# FIB1 (rRNA 2'-O-methyltransferase fibrillarin 1), Arabidopsis thaliana

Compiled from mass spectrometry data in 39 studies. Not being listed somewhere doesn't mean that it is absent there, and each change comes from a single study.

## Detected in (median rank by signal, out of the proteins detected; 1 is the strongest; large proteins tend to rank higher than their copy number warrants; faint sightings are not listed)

* cultured cells [no. 170 of 3500 (3 studies, 69 to 1100)]
* seed [no. 530 of 7800 (1 study)]
* root [no. 1400 of 6600 (5 studies, 650 to 1700)]
* whole plant [no. 1200 of 4800 (4 studies, 560 to 6500)]
* seedling [no. 1100 of 3800 (9 studies, middle half 760 to 1400)]
* shoot [no. 1400 of 5200 (4 studies, 980 to 2700)]
* leaf [no. 1300 of 3000 (5 studies, 630 to 2200)]
* seedling (Arabidopsis thaliana with Actinacidiphila bryophytorum) [no. 1200 of 2400 (1 study)]
* seedling (Arabidopsis thaliana with Actinacidiphila cocklensis) [no. 1400 of 2400 (1 study)]
* mature pollen [no. 2100 of 3700 (1 study)]

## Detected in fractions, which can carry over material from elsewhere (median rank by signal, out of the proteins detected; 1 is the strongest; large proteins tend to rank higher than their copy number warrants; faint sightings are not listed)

* inflorescence, nuclei-enriched extract [no. 24 of 3200 (1 study)]
* leaf, cell wall [no. 76 of 2300 (1 study)]
* leaf nuclei, nuclear extract [no. 97 of 1600 (1 study)]
* shoot, thylakoids [no. 300 of 2600 (1 study)]
* leaf, thylakoid membranes [no. 390 of 2000 (1 study)]
* root, plasma membrane [no. 1400 of 4800 (1 study)]

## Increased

* phosphate vs phosphate-starved [Arabidopsis thaliana suspension cell cultures]: 2.1× (n=4)
* 48 h phosphate resupply vs continued phosphate starvation [shoots of Arabidopsis thaliana seedlings]: 2.7× (n=4)

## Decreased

* carbon starvation vs control with carbon [Arabidopsis thaliana Col-0 plants]: 1.6× (n=4)
* nitrogen starvation vs control with nitrogen [Arabidopsis thaliana Col-0 plants]: 4.3× (n=4)
* carbon starvation vs control with carbon, in atg5 knockout [Arabidopsis thaliana plants]: 1.6× (n=4)
* nitrogen starvation vs control with nitrogen, in atg5 knockout [Arabidopsis thaliana plants]: 4.5× (n=4); this study has 4 more such comparisons

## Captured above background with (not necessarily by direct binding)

* NRPD1-3xFLAG pull-down vs nrpd1-3 mutant without tag [anti-FLAG pull-downs from flowers of Arabidopsis thaliana]: 5.1× (n=3)
* AtGRP7 RNA bait pull-down vs empty beads [AtGRP7 RNA-bait pull-downs from nuclear protein extract of Arabidopsis thaliana seedlings vs empty-bead pull-downs from nuclear protein extract of Arabidopsis thaliana seedlings]: 2.1× (n=4)
* ACINUS-TurboID vs TurboID-YFP control [streptavidin pull-downs from 10-day-old Arabidopsis thaliana seedlings]: 6.3× (n=3)
* RSB-TurboID pull-down vs YFP-TurboID control [streptavidin pull-downs from biotin-treated Arabidopsis thaliana seedlings expressing TurboID fusions]: 2.9× (n=3)
* TurboID-ROP6 pull-down vs TurboID-YFP alone, both IAA-treated [streptavidin pull-downs from 7-day-old Arabidopsis thaliana seedlings expressing TurboID-Venus-ROP6 vs streptavidin pull-downs from 7-day-old Arabidopsis thaliana seedlings expressing TurboID-YFP]: 2.8× (n=3)

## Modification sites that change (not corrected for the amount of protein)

* K189 ubiquitination (K-ε-GG) (Q9FEF8): dexamethasone (10 µM, 6 h, VND7 induction) vs mock, in VND7-VP16-GR line [10-day-old Arabidopsis thaliana seedlings]: 1.8× higher (n=4)
* K85 ubiquitination (K-ε-GG) (Q9FEF8): dexamethasone (10 µM, 6 h, VND7 induction) vs mock, in VND7-VP16-GR line [10-day-old Arabidopsis thaliana seedlings]: 1.8× higher (n=4)